SAXO2 (Stabilizer of axonemal microtubules 2), Homo sapiens

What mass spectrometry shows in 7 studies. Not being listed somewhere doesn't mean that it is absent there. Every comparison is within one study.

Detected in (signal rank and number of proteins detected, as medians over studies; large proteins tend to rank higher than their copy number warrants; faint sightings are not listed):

nasal epithelium ALI culture: no. 650 of 4300 (1 study)
nasal epithelium ALI culture (Homo sapiens with Severe acute respiratory syndrome coronavirus 2): no. 670 of 4300 (1 study)
small airway: no. 860 of 2600 (1 study)
air-liquid interface bronchial epithelial cultures (Homo sapiens with Rhinovirus C): no. 740 of 1900 (1 study)
honeycomb cyst airway: no. 1100 of 3500 (1 study)
bronchoalveolar lavage fluid: no. 1400 of 4600 (1 study)
lung airway cells: no. 900 of 1500 (1 study)
bronchial epithelial cells: no. 2000 of 3700 (1 study)

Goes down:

STIL vs FOXJ1-negative epithelium — laser-microdissected epithelial cells from human fallopian tube lesions and high-grade serous carcinoma — 4.1× (n=8)

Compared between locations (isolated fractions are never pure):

FOXJ1-positive vs FOXJ1-negative epithelium — laser-microdissected epithelial cells from human fallopian tube lesions and high-grade serous carcinoma — 2.7× higher (n=25)